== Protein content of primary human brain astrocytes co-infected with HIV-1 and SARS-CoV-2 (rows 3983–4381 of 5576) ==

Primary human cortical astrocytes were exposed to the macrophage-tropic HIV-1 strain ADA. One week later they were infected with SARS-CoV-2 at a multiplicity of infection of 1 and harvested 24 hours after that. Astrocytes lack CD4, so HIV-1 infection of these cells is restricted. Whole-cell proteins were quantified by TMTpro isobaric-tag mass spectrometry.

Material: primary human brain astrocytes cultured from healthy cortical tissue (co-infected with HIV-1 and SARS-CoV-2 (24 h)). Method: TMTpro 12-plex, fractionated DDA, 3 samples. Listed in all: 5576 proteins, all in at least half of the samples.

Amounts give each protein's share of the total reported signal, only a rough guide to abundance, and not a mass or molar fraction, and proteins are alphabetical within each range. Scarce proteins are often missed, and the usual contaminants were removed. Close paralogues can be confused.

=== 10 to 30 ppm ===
Symbol	Name
AAMDC	Mth938 domain-containing protein
ABCB10	ATP-binding cassette sub-family B member 10, mitochondrial
ABCB6	ATP-binding cassette sub-family B member 6
ABCB8	Mitochondrial potassium channel ATP-binding subunit
ACTR1B	Beta-centractin
ADAM12	Disintegrin and metalloproteinase domain-containing protein 12
ADO	2-aminoethanethiol dioxygenase
AGPAT2	1-acyl-sn-glycerol-3-phosphate acyltransferase beta
AKAP17A	A-kinase anchor protein 17A
ALG6	Dolichyl pyrophosphate Man9GlcNAc2 alpha-1,3-glucosyltransferase
ANAPC7	Anaphase-promoting complex subunit 7
ANKMY2	Ankyrin repeat and MYND domain-containing protein 2
ANKRD17	Ankyrin repeat domain-containing protein 17
AP1S1	AP-1 complex subunit sigma-1A
AP1S2	AP-1 complex subunit sigma-2
ARB2A	Cotranscriptional regulator ARB2A
ARFGEF1	Brefeldin A-inhibited guanine nucleotide-exchange protein 1
ARFRP1	ADP-ribosylation factor-related protein 1
ARHGAP18	Rho GTPase-activating protein 18
ARHGEF12	Rho guanine nucleotide exchange factor 12
ARHGEF40	Rho guanine nucleotide exchange factor 40
ARID1B	AT-rich interactive domain-containing protein 1B
ARID2	AT-rich interactive domain-containing protein 2
ARL10	ADP-ribosylation factor-like protein 10
ARL15	ADP-ribosylation factor-like protein 15
ARL6IP4	ADP-ribosylation factor-like protein 6-interacting protein 4
ARSK	Arylsulfatase K
ARVCF	Splicing regulator ARVCF
ASAP1	Arf-GAP with SH3 domain, ANK repeat and PH domain-containing protein 1
ASCC1	Activating signal cointegrator 1 complex subunit 1
ASNS	Asparagine synthetase [glutamine-hydrolyzing]
ATG3	Ubiquitin-like-conjugating enzyme ATG3
ATP13A3	Polyamine-transporting ATPase 13A3
ATP7B	Copper-transporting ATPase 2
B4GALT4	Beta-1,4-galactosyltransferase 4
B4GALT7	Beta-1,4-galactosyltransferase 7
BABAM1	BRISC and BRCA1-A complex member 1
BACC1	BPTF-associated chromatin complex component 1
BAZ2A	Bromodomain adjacent to zinc finger domain protein 2A
BCAT1	Branched-chain-amino-acid aminotransferase, cytosolic
BCCIP	BRCA2 and CDKN1A-interacting protein
BDH2	Dehydrogenase/reductase SDR family member 6
BRCC3	Lys-63-specific deubiquitinase BRCC36
BUD31	Protein BUD31 homolog
C1QTNF3	Complement C1q tumor necrosis factor-related protein 3
C5orf22	UPF0489 protein C5orf22
CAMK1D	Calcium/calmodulin-dependent protein kinase type 1D
CASP6	Caspase-6
CBSL	Cystathionine beta-synthase-like protein
CC2D1B	Coiled-coil and C2 domain-containing protein 1B
CCNH	Cyclin-H
CCNT1	Cyclin-T1
CCNYL1	Cyclin-Y-like protein 1
CDC27	Cell division cycle protein 27 homolog
CDC42EP4	Cdc42 effector protein 4
CDK17	Cyclin-dependent kinase 17
CDK4	Cyclin-dependent kinase 4
CDK7	Cyclin-dependent kinase 7
CELSR1	Cadherin EGF LAG seven-pass G-type receptor 1
CELSR2	Cadherin EGF LAG seven-pass G-type receptor 2
CERS6	Ceramide synthase 6
CES1	Liver carboxylesterase 1
CHMP4A	Charged multivesicular body protein 4a
CHSY1	Chondroitin sulfate synthase 1
CHURC1	Protein Churchill
CLASP2	CLIP-associating protein 2
CLGN	Calmegin
CLK2	Dual specificity protein kinase CLK2
CLSTN1	Calsyntenin-1
CLYBL	Citramalyl-CoA lyase, mitochondrial
CMBL	Carboxymethylenebutenolidase homolog
CMTM3	CKLF-like MARVEL transmembrane domain-containing protein 3
CNNM3	Metal transporter CNNM3
COL7A1	Collagen alpha-1(VII) chain
CPM	Carboxypeptidase M
CPVL	Probable serine carboxypeptidase CPVL
CRABP2	Cellular retinoic acid-binding protein 2
CRTAC1	Cartilage acidic protein 1
CSNK1G1	Casein kinase I isoform gamma-1
CTDSPL2	CTD small phosphatase-like protein 2
CTSS	Cathepsin S
CUL7	Cullin-7
CWF19L1	CWF19-like protein 1
CXADR	Coxsackievirus and adenovirus receptor
CYHR1	Cysteine and histidine-rich protein 1
DAAM1	Disheveled-associated activator of morphogenesis 1
DAGLB	Diacylglycerol lipase-beta
DDR1	Epithelial discoidin domain-containing receptor 1
DDX60	Probable ATP-dependent RNA helicase DDX60
DERL2	Derlin-2
DHRS3	Short-chain dehydrogenase/reductase 3
DHX40	Probable ATP-dependent RNA helicase DHX40
DIPK2A	Divergent protein kinase domain 2A
DMAP1	DNA methyltransferase 1-associated protein 1
DNAAF10	Dynein axonemal assembly factor 10
DNAAF5	Dynein axonemal assembly factor 5
DNAJC14	DnaJ homolog subfamily C member 14
DNMBP	Dynamin-binding protein
DNTTIP1	Deoxynucleotidyltransferase terminal-interacting protein 1
DOCK5	Dedicator of cytokinesis protein 5
DOLK	Dolichol kinase
DOP1B	Protein DOP1B
DPM3	Dolichol-phosphate mannosyltransferase subunit 3
DSE	Dermatan-sulfate epimerase
EAF1	ELL-associated factor 1
ECHDC3	Enoyl-CoA hydratase domain-containing protein 3, mitochondrial
EEFSEC	Selenocysteine-specific elongation factor
EIF2AK3	Eukaryotic translation initiation factor 2-alpha kinase 3
EIF2B4	Translation initiation factor eIF2B subunit delta
EMG1	Ribosomal RNA small subunit methyltransferase NEP1
EML2	Echinoderm microtubule-associated protein-like 2
ENC1	Ectoderm-neural cortex protein 1
ENOPH1	Enolase-phosphatase E1
EPS8	Epidermal growth factor receptor kinase substrate 8
ERCC3	General transcription and DNA repair factor IIH helicase/translocase subunit XPB
EXOSC3	Exosome complex component RRP40
EXOSC4	Exosome complex component RRP41
EXOSC9	Exosome complex component RRP45
FADS1	Acyl-CoA (8-3)-desaturase
FAF1	FAS-associated factor 1
FAM118B	Protein FAM118B
FAM20C	Extracellular serine/threonine protein kinase FAM20C
FAM91A1	Protein FAM91A1
FASTKD2	FAST kinase domain-containing protein 2, mitochondrial
FBXO2	F-box only protein 2
FDFT1	Squalene synthase
FGL2	Fibroleukin
FHIP2A	FHF complex subunit HOOK interacting protein 2A
FKRP	Ribitol 5-phosphate transferase FKRP
FNTA	Protein farnesyltransferase/geranylgeranyltransferase type-1 subunit alpha
FUT11	GDP-fucose protein O-fucosyltransferase 4
GABPB1	GA-binding protein subunit beta-1
GALK1	Galactokinase
GALNT4	Polypeptide N-acetylgalactosaminyltransferase 4
GATD1	Glutamine amidotransferase-like class 1 domain-containing protein 1
GEMIN8	Gem-associated protein 8
GET1	Guided entry of tail-anchored proteins factor 1
GGCT	Gamma-glutamylcyclotransferase
GK	Glycerol kinase
GLMP	Glycosylated lysosomal membrane protein
GLRX2	Glutaredoxin-2, mitochondrial
GMEB2	Glucocorticoid modulatory element-binding protein 2
GNPDA2	Glucosamine-6-phosphate deaminase 2
GNPTG	N-acetylglucosamine-1-phosphotransferase subunit gamma
GPM6B	Neuronal membrane glycoprotein M6-b
GSDME	Gasdermin-E
GTF2B	Transcription initiation factor IIB
GXYLT2	Glucoside xylosyltransferase 2
H2BC1	Histone H2B type 1-A
HERC2	E3 ubiquitin-protein ligase HERC2
HIP1R	Huntingtin-interacting protein 1-related protein
HLTF	Helicase-like transcription factor
HOMER3	Homer protein homolog 3
HS1BP3	HCLS1-binding protein 3
ICMT	Protein-S-isoprenylcysteine O-methyltransferase
IER3IP1	Immediate early response 3-interacting protein 1
IKBKG	NF-kappa-B essential modulator
INPP5A	Inositol polyphosphate-5-phosphatase A
INPP5K	Inositol polyphosphate 5-phosphatase K
INTS11	Integrator complex subunit 11
INTS12	Integrator complex subunit 12
IQGAP2	Ras GTPase-activating-like protein IQGAP2
IQSEC1	IQ motif and SEC7 domain-containing protein 1
IRF9	Interferon regulatory factor 9
ITSN2	Intersectin-2
JUNB	Transcription factor JunB
KCNAB2	Voltage-gated potassium channel subunit beta-2
KIF4A	Chromosome-associated kinesin KIF4A
KIF5C	Kinesin heavy chain isoform 5C
L3HYPDH	Trans-3-hydroxy-L-proline dehydratase
LCP1	Plastin-2
LDAF1	Lipid droplet assembly factor 1
LDLRAP1	Low density lipoprotein receptor adapter protein 1
LGALS8	Galectin-8
LGALS9	Galectin-9
LIMK2	LIM domain kinase 2
LPGAT1	Acyl-CoA:lysophosphatidylglycerol acyltransferase 1
LRIG1	Leucine-rich repeats and immunoglobulin-like domains protein 1
LRRC1	Leucine-rich repeat-containing protein 1
LRRC41	Leucine-rich repeat-containing protein 41
LRRC4B	Leucine-rich repeat-containing protein 4B
LRWD1	Leucine-rich repeat and WD repeat-containing protein 1
LSAMP	Limbic system-associated membrane protein
LTN1	E3 ubiquitin-protein ligase listerin
MAFF	Transcription factor MafF
MAK16	Protein MAK16 homolog
MAMDC2	MAM domain-containing protein 2
MCEE	Methylmalonyl-CoA epimerase, mitochondrial
MDN1	Midasin
MED1	Mediator of RNA polymerase II transcription subunit 1
MED15	Mediator of RNA polymerase II transcription subunit 15
MED17	Mediator of RNA polymerase II transcription subunit 17
MEGF8	Multiple epidermal growth factor-like domains protein 8
MFAP2	Microfibrillar-associated protein 2
MICAL3	[F-actin]-monooxygenase MICAL3
MITD1	MIT domain-containing protein 1
MMAB	Corrinoid adenosyltransferase MMAB
MORF4L2	Mortality factor 4-like protein 2
MPHOSPH6	M-phase phosphoprotein 6
MPPE1	Metallophosphoesterase 1
MRAS	Ras-related protein M-Ras
MRI1	Methylthioribose-1-phosphate isomerase
MRPS14	Small ribosomal subunit protein uS14m
MRPS24	Small ribosomal subunit protein uS3m
MSRA	Mitochondrial peptide methionine sulfoxide reductase
MT-ND5	NADH-ubiquinone oxidoreductase chain 5
MTERF4	Transcription termination factor 4, mitochondrial
MTIF2	Translation initiation factor IF-2, mitochondrial
MTIF3	Translation initiation factor IF-3, mitochondrial
MTMR1	Phosphatidylinositol-3-phosphate phosphatase MTMR1
MTPN	Myotrophin
MYL6B	Myosin light chain 6B
MYO15A	Unconventional myosin-XV
NAXD	ATP-dependent (S)-NAD(P)H-hydrate dehydratase
NCAPG	Condensin complex subunit 3
NDUFAF5	Arginine-hydroxylase NDUFAF5, mitochondrial
NECAP1	Adaptin ear-binding coat-associated protein 1
NEDD4L	E3 ubiquitin-protein ligase NEDD4-like
NF1	Neurofibromin
NIPSNAP3B	Protein NipSnap homolog 3B
NLGN4X	Neuroligin-4, X-linked
NMES1	Normal mucosa of esophagus-specific gene 1 protein
NOMO1	BOS complex subunit NOMO1
NOP9	Nucleolar protein 9
NPR3	Atrial natriuretic peptide receptor 3
NRDC	Nardilysin
NSRP1	Nuclear speckle splicing regulatory protein 1
NSUN5	28S rRNA (cytosine-C(5))-methyltransferase
OCRL	Inositol polyphosphate 5-phosphatase OCRL
OGFR	Opioid growth factor receptor
ORMDL2	ORM1-like protein 2
OSTM1	Osteopetrosis-associated transmembrane protein 1
P4HTM	Transmembrane prolyl 4-hydroxylase
PACSIN1	Protein kinase C and casein kinase substrate in neurons protein 1
PAFAH2	Platelet-activating factor acetylhydrolase 2, cytoplasmic
PAK1	Serine/threonine-protein kinase PAK 1
PANK4	4'-phosphopantetheine phosphatase
PARS2	Probable proline--tRNA ligase, mitochondrial
PCDH7	Protocadherin-7
PCDHGB7	Protocadherin gamma-B7
PCDHGC3	Protocadherin gamma-C3
PCNP	PEST proteolytic signal-containing nuclear protein
PCNT	Pericentrin
PDZD11	PDZ domain-containing protein 11
PHAX	Phosphorylated adapter RNA export protein
PHF2	Lysine-specific demethylase PHF2
PHRF1	PHD and RING finger domain-containing protein 1
PHYH	Phytanoyl-CoA dioxygenase, peroxisomal
PIGN	GPI ethanolamine phosphate transferase 1
PIGU	GPI-anchor transamidase component PIGU
PIH1D1	PIH1 domain-containing protein 1
PLPP1	Phospholipid phosphatase 1
PMFBP1	Polyamine-modulated factor 1-binding protein 1
PNISR	Arginine/serine-rich protein PNISR
PNKP	Bifunctional polynucleotide phosphatase/kinase
POLD1	DNA polymerase delta catalytic subunit
POLR1A	DNA-directed RNA polymerase I subunit RPA1
POLR1B	DNA-directed RNA polymerase I subunit RPA2
POLR3D	DNA-directed RNA polymerase III subunit RPC4
POP7	Ribonuclease P protein subunit p20
POTEI	POTE ankyrin domain family member I
PPP1R21	Protein phosphatase 1 regulatory subunit 21
PPP2CB	Serine/threonine-protein phosphatase 2A catalytic subunit beta isoform
PREPL	Prolyl endopeptidase-like
PRKACB	cAMP-dependent protein kinase catalytic subunit beta
PRKCD	Protein kinase C delta type
PRKCI	Protein kinase C iota type
PRNP	Major prion protein
PROCR	Endothelial protein C receptor
PRPS2	Ribose-phosphate pyrophosphokinase 2
PRPSAP2	Phosphoribosyl pyrophosphate synthase-associated protein 2
PRRC2B	Protein PRRC2B
PRTFDC1	Phosphoribosyltransferase domain-containing protein 1
PSEN1	Presenilin-1
PSMG1	Proteasome assembly chaperone 1
PTGR2	Prostaglandin reductase 2
PTPN14	Tyrosine-protein phosphatase non-receptor type 14
PTPN9	Tyrosine-protein phosphatase non-receptor type 9
PTPRA	Receptor-type tyrosine-protein phosphatase alpha
PTPRF	Receptor-type tyrosine-protein phosphatase F
PTPRS	Receptor-type tyrosine-protein phosphatase S
PWP1	Periodic tryptophan protein 1 homolog
QPCTL	Glutaminyl-peptide cyclotransferase-like protein
RAB22A	Ras-related protein Rab-22A
RAB30	Ras-related protein Rab-30
RABGEF1	Rab5 GDP/GTP exchange factor
RACGAP1	Rac GTPase-activating protein 1
RALGAPB	Ral GTPase-activating protein subunit beta
RASA1	Ras GTPase-activating protein 1
RB1	Retinoblastoma-associated protein
RCOR1	REST corepressor 1
RCOR3	REST corepressor 3
RDH10	Retinol dehydrogenase 10
REPS1	RalBP1-associated Eps domain-containing protein 1
RFC1	Replication factor C subunit 1
RFC5	Replication factor C subunit 5
RHOBTB3	Rho-related BTB domain-containing protein 3
RHOJ	Rho-related GTP-binding protein RhoJ
RMC1	Regulator of MON1-CCZ1 complex
RMDN2	Regulator of microtubule dynamics protein 2
RMND1	Required for meiotic nuclear division protein 1 homolog
RNF13	E3 ubiquitin-protein ligase RNF13
RNF2	E3 ubiquitin-protein ligase RING2
RNF214	RING finger protein 214
RPP40	Ribonuclease P protein subunit p40
RTN4IP1	NAD(P)H oxidoreductase RTN4IP1, mitochondrial
RXRB	Retinoic acid receptor RXR-beta
SAA2	Serum amyloid A-2 protein
SAP130	Histone deacetylase complex subunit SAP130
SAP30	Histone deacetylase complex subunit SAP30
SDK1	Protein sidekick-1
SEC14L2	SEC14-like protein 2
SEC23B	Protein transport protein Sec23B
SELENOT	Thioredoxin reductase-like selenoprotein T
SENP3	Sentrin-specific protease 3
SERF2	Small EDRK-rich factor 2
SETD7	Histone-lysine N-methyltransferase SETD7
SFRP5	Secreted frizzled-related protein 5
SHB	SH2 domain-containing adapter protein B
SHOC2	Leucine-rich repeat protein SHOC-2
SHTN1	Shootin-1
SIN3B	Paired amphipathic helix protein Sin3b
SIRT3	NAD-dependent protein deacetylase sirtuin-3, mitochondrial
SLC30A5	Proton-coupled zinc antiporter SLC30A5
SLC38A7	Sodium-coupled neutral amino acid transporter 7
SLC43A3	Equilibrative nucleobase transporter 1
SLC7A11	Cystine/glutamate transporter
SLC9A6	Sodium/hydrogen exchanger 6
SLC9A7	Sodium/hydrogen exchanger 7
SLU7	Pre-mRNA-splicing factor SLU7
SMAD5	Mothers against decapentaplegic homolog 5
SMAP2	Stromal membrane-associated protein 2
SMTN	Smoothelin
SNX27	Sorting nexin-27
SORBS3	Vinexin
SPOCK1	Testican-1
STEAP2	Metalloreductase STEAP2
STRBP	Spermatid perinuclear RNA-binding protein
STX3	Syntaxin-3
SURF1	Surfeit locus protein 1
SURF6	Surfeit locus protein 6
SYNC	Syncoilin
SYNJ2	Synaptojanin-2
SYNPO2	Synaptopodin-2
TAF4B	Transcription initiation factor TFIID subunit 4B
TBC1D10B	TBC1 domain family member 10B
TBC1D20	TBC1 domain family member 20
TBC1D23	TBC1 domain family member 23
TBC1D9B	TBC1 domain family member 9B
TBCEL	Tubulin-specific chaperone cofactor E-like protein
TDP1	Tyrosyl-DNA phosphodiesterase 1
TENM3	Teneurin-3
TENM4	Teneurin-4
TEX2	Testis-expressed protein 2
TIMM17A	Mitochondrial import inner membrane translocase subunit Tim17-A
TLK2	Serine/threonine-protein kinase tousled-like 2
TM7SF2	Delta(14)-sterol reductase TM7SF2
TMEM131	Transmembrane protein 131
TMEM161A	Transmembrane protein 161A
TPD52	Tumor protein D52
TPMT	Thiopurine S-methyltransferase
TRAPPC11	Trafficking protein particle complex subunit 11
TRAPPC5	Trafficking protein particle complex subunit 5
TRIM21	E3 ubiquitin-protein ligase TRIM21
TRIM22	E3 ubiquitin-protein ligase TRIM22
TRIM24	Transcription intermediary factor 1-alpha
TRIR	Telomerase RNA component interacting RNase
TRMT2A	tRNA (uracil-5-)-methyltransferase homolog A
TRMT5	tRNA (guanine(37)-N(1))-methyltransferase
TRMT61A	tRNA (adenine(58)-N(1))-methyltransferase catalytic subunit TRMT61A
TSPAN4	Tetraspanin-4
TSPYL1	Testis-specific Y-encoded-like protein 1
TTC17	Tetratricopeptide repeat protein 17
TTC7B	Tetratricopeptide repeat protein 7B
TUBGCP2	Gamma-tubulin complex component 2
TUBGCP3	Gamma-tubulin complex component 3
UBASH3B	Ubiquitin-associated and SH3 domain-containing protein B
UBE2J2	Ubiquitin-conjugating enzyme E2 J2
UBE4B	Ubiquitin conjugation factor E4 B
UBL3	Ubiquitin-like protein 3
UHRF1	E3 ubiquitin-protein ligase UHRF1
UHRF2	E3 ubiquitin-protein ligase UHRF2
VEZF1	Vascular endothelial zinc finger 1
VPS35L	VPS35 endosomal protein-sorting factor-like
VPS51	Vacuolar protein sorting-associated protein 51 homolog
WDR70	WD repeat-containing protein 70
WIZ	Protein Wiz
WNT5B	Protein Wnt-5b
WRNIP1	ATPase WRNIP1
XPOT	Exportin-T
XPR1	Solute carrier family 53 member 1
XRCC4	DNA repair protein XRCC4
XYLT2	Xylosyltransferase 2
YIF1A	Protein YIF1A
YIF1B	Protein YIF1B
ZBTB20	Zinc finger and BTB domain-containing protein 20
ZHX3	Zinc fingers and homeoboxes protein 3
ZNF622	Cytoplasmic 60S subunit biogenesis factor ZNF622
ZPR1	Zinc finger protein ZPR1